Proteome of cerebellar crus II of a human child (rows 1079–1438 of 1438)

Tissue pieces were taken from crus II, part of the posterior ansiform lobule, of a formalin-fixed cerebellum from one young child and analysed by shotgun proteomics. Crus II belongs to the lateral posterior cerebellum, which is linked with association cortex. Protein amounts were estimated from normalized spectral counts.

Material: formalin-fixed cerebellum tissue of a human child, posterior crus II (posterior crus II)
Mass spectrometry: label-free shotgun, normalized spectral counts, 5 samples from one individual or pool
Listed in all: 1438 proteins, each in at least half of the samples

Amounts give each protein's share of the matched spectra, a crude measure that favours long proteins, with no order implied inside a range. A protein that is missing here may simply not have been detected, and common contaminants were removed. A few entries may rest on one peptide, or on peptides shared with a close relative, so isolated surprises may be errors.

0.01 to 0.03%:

ABAT
ACADVL
ACAT2
ACIN1
ACO1
ACOT13
ACP1
ADAM22
AFDN
AGAP2
AGL
ALDH1L2
ANXA4
APEH
APOD
ARF6
ARFGEF2
ARHGDIA
ARHGEF7
ARPC3
ATP6V1C2
B2M
Tetraspanin (B4E171)
C3/C5 convertase (B4E1Z4)
BARGIN
BCL2L13
BGN
BID
BLVRB
C11orf54
CA8
CAB39
CAPN2
CARS1
CASKIN1
CBLN1
CCAR1
CCDC47
CD47
CDC5L
CHAMP1
CHMP1B
CLVS1
CNTNAP2
COPS7A
COPS8
COX5B
COX6B1
CPNE1
CPPED1
CSRP1
CST6
CTTN
CUL3
CUTA
DAGLA
DDT
DDX6
DECR1
DIP2B
DIRAS2
DKC1
DLG4
DMTN
DNAJA2
DNAJC6
DUSP3
ECI1
EEF1B2
EGFR
EIF2S2
EIF2S3
EIF3L
EIF4G2
EPS15
ERC1
FBXO2
FTO
FUBP1
GCLC
GET3
GFPT1
GFUS
GIPC1
GNG10
GNG12
GPS1
GRIN1
GSR
GTF2I
HADHB
HAPLN1
HAPLN2
HDDC3
HEXB
HIBADH
HID1
IGHM
IGHV4-34
IGKV3D-11
IL36G
INPP5A
IPO7
IQSEC1
ITGAV
JCHAIN
KIF2A
LAMC1
LANCL1
LGALS1
LHPP
LRPAP1
LSM14A
LSM6
LSM8
MARS1
ME1
MT-CO2
MTHFD1
MXRA7
NADK2
NAPG
NAXE
NCK1
NDUFB11
NDUFC2
NFIA
NOMO1
NOS1
NPLOC4
NQO2
NUDCD3
NUMA1
NUP85
OLA1
OSBP
PACS2
PACSIN2
PCBD1
PDCD6
PDE6D
PDHX
PDS5B
PEF1
PFAS
PFDN6
PHF24
PIP4K2C
PITPNA
PLCB4
PLD3
PMVK
PPM1F
PPM1G
PPME1
PPP1CA
PPP1R9B
PPP2R5B
PPP5C
PRDX3
PRUNE2
PSMC2
PSMC3
PSMD12
PSMD2
PSMD3
PTGFRN
QARS1
QNG1
RAB10
RAB33B
RAB5C
RABL6
RACK1
RANBP1
RCC2
RDH13
RDH14
REEP5
REXO2
RGS17
RGS7
RNF40
RNPEP
RP2
RPL12
RPL15
RPL36AL
RPL6
RPLP0
RPS16
RPS2
RPS20
RPS27
RPS28
RPS9
RTCB
RTN4
RUFY3
SDR39U1
SERPINB7
SEZ6L
SF3A3
SH3BGRL3
SHANK1
SLC2A1
SLC44A2
SMARCA2
SMARCE1
SMS
SNRPD3
SNTB1
SNX5
SNX6
SRP9
SRRM2
SRRT
SRSF2
SRSF7
SSB
STAM
STOML2
SUMO2
SYT12
TAGLN2
TBC1D17
TBCB
TBCC
TCERG1
TFAM
THRAP3
TIMM50
TNKS1BP1
TNXB
TOLLIP
TOP1
TRIM72
TRIR
TSTD1
TUFM
UCHL3
UFM1
USP5
USP7
VDAC1
VPS26A
VPS4B
VTI1B
VTN
WBP11
WFS1
WIPF2
XKR7
ZNF512B

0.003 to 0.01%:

A1BG
ACHE
ACP3
AIFM1
AK4
AP1S1
ATP5IF1
ATP5PF
ATP6AP2
BCAP31
BPGM
BPNT1
BRINP1
BZW1
CALU
CAP2
CAPNS1
CAST
CDC42BPB
CDC42EP4
CHADL
CKAP4
CNOT1
COL18A1
COMMD5
COPS3
CYC1
DDRGK1
DDX46
DDX5
DUT
DYNLL1
EFTUD2
EIF2B4
EIF3J
EPHX1
GATD3B
GGT7
GPRIN1
GSDME
GSTP1
HECTD3
IGKV2D-29
INPP1
IQGAP1
ITGA7
ITGAM
KLK11
KPNA6
LARP1
LNPEP
MAGI2
MESD
MTCH2
MYO18A
MYO5B
NARS1
NDRG3
NDUFA13
NEO1
OLFM1
OPA1
PCBD2
PCNA
PCYOX1
PDLIM5
PLCH1
PLCL2
PLXDC1
PLXNA1
PLXNB2
PPT1
PRAF2
PRR36
PSMD13
PYDC1
QSOX1
RAP2B
RBM39
RPL18
RPL23
RPL28
RPL4
RPS10
RPS12
S100A13
SBDS
SCRIB
SF3B3
SPCS2
SRRM1
STS
SYNJ1
THTPA
THYN1
TIMM9
TMEM43
TMEM65
TPP1
TXNDC12
UBAC1
UBE2H
UBTD2
USP15
XPNPEP1
XPO7